Mus musculus Cyclin-Q (Ccnq)

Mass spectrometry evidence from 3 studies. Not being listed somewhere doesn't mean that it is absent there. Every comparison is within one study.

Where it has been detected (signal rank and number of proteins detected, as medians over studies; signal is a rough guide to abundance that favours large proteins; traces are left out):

soleus muscle; no. 2700 of 4800 (1 study)

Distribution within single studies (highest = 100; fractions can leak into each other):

fractions of neural stem cells: nucleus 100, whole 28

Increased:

Compound 27 Elovl1 inhibitor (5 days) vs vehicle [cytoplasmic fraction of bone marrow cells from INR leukemic mice co-cultured with bone marrow endothelial cells]: 1.6-fold (n=3)

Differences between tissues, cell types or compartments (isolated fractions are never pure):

nucleus vs whole cell input [mouse neural stem cells]: 3.7-fold higher (n=4)